# Gallus gallus IRAK2 Interleukin-1 receptor-associated kinase-like 2

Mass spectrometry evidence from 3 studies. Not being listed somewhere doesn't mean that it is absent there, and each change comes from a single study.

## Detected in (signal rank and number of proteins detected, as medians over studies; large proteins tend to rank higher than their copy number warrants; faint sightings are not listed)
bursa of Fabricius (Gallus gallus with Reticuloendotheliosis virus) [no. 2500 of 5600 (1 study)]
DT40 cells [no. 2900 of 4100 (1 study)]

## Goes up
chondrogenic micromass cultures from chicken embryonic limb bud chondroprogenitor cells; day 15 vs day 1 of chondrogenic culture: 3.5x (n=3)
chondrogenic micromass cultures from chicken embryonic limb bud chondroprogenitor cells; day 6 vs day 1 of chondrogenic culture: 2.5x (n=3)